## CELE_F53F1.3, NADP-dependent oxidoreductase domain-containing protein, Caenorhabditis elegans [P91998]

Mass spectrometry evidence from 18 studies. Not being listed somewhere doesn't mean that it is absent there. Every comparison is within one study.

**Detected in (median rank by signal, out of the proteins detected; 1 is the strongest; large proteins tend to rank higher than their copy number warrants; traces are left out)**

- whole animal [#1200 of 4300 (3 studies, 1000 to 2600)]
- young adult [#1300 of 4900 (1 study)]
- larva [#1500 of 3300 (1 study)]
- whole body [#2200 of 5100 (5 studies, 940 to 3000)]
- whole organism [#1900 of 3800 (5 studies, 1000 to 2200)]
- gonad [#1700 of 2500 (1 study)]
- dauer larva [#2100 of 3100 (1 study)]

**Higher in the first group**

- single whole adult Caenorhabditis elegans worms; adult day 5 vs adult day 1: 1.5-fold (n=11)
- whole daf-2(e1370) mutant Caenorhabditis elegans larvae; L3 larvae (exiting dauer) vs dauer larvae: 3.5-fold (n=3)
- insoluble fraction of lysate from non-synchronized hsp-17 deletion Caenorhabditis elegans heated at 37 °C; added Hsp16.2 vs no added chaperone: 3.7-fold (n=4)
- insoluble fraction of lysate from non-synchronized hsp-17 deletion Caenorhabditis elegans heated at 37 °C; added Sip1 vs no added chaperone: 7.9-fold (n=4)

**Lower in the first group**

- single whole adult Caenorhabditis elegans worms; adult day 10 vs adult day 5: 1.7-fold (n=10)
- soluble fraction of lysate from non-synchronized hsp-17 deletion Caenorhabditis elegans heated at 37 °C; added Sip1 vs no added chaperone: 1.8-fold (n=4)
- whole adult Caenorhabditis elegans worms fed E. coli HT115; adult day 12 vs adult day 2, both control RNAi: 1.5-fold (n=5)